Title: L3MBTL4 – Lethal(3)malignant brain tumor-like protein 4, Homo sapiens

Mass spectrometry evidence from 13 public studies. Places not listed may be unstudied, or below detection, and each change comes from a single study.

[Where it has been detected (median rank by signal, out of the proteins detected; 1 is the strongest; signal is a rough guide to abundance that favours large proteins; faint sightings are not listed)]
* MEL202 R625G-DEG cells  no. 3700 of 7900 (1 study)
* monocyte-derived mature dendritic cells (Homo sapiens with Human alphaherpesvirus 1)  no. 2700 of 3900 (1 study)
* Merkel cell carcinoma xenograft tumor (Homo sapiens with Mus musculus)  no. 4700 of 11000 (1 study)
* NCI-H660 cells  no. 4800 of 9500 (1 study)
* LS180 cells  no. 6100 of 11000 (1 study)
* MDA-MB-468 cells  no. 7400 of 11000 (1 study)

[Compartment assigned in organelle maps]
* nucleus  NCI-H2009 cells, NCI-H727 cells

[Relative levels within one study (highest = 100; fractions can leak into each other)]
* HCC1599 cells 100, MDA-MB-468 cells 59, SUM185PE cells 39, HCC1937 cells 37, down to BT-549 cells 29
* RPMI-7951 cells 100, SK-MEL-3 cells 62, SK-MEL-1 cells 2, G-361 cells 1
* 380 cells 100, MHH-CALL-3 cells 94, 697 cells 83, NALM-16 cells 82, down to COG-LL-332h cells 13

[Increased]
* doxycycline-induced SPG7 E409Q vs uninduced (DMSO), in human HEK cells with inducible His-tagged SPG7: 2.1x (n=5)
* large cell neuroendocrine carcinoma vs adenocarcinoma, in early-stage non-small cell lung cancer tumours: 1.9x (n=10)

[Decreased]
* hypoxia (1% O2, 1 week) vs normoxia (21% O2), in human HEK293 wild-type cells: 1.6x (n=3)

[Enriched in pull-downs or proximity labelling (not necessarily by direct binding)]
* EZH2 ProtA-TurboID vs IgG control, after DMSO, in human NCI-H69 small cell lung cancer cells: 2.5x (n=3)